Title: Ixodes ricinus Putative enoyl-coa hydratase/isomerase (A0A0K8R6Z2)

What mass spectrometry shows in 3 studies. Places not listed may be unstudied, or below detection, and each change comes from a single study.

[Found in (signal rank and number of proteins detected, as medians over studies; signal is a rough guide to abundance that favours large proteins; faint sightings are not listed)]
  midgut | no. 440 of 820 (3 studies, 180 to 490)

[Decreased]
  midgut of Ixodes ricinus nymphs | two days of feeding vs unfed | quantified only in unfed (n=3)
  midgut of adult female Ixodes ricinus ticks | 1 day of feeding vs unfed | 3.2× (n=3)
  midgut of adult female Ixodes ricinus ticks | 3 days of feeding vs unfed | 5.3× (n=3)
  midgut of adult female Ixodes ricinus ticks | 5 days of feeding vs unfed | 8.2× (n=3)
  midgut of adult female Ixodes ricinus ticks | 11 days after detachment vs unfed | 5× (n=3)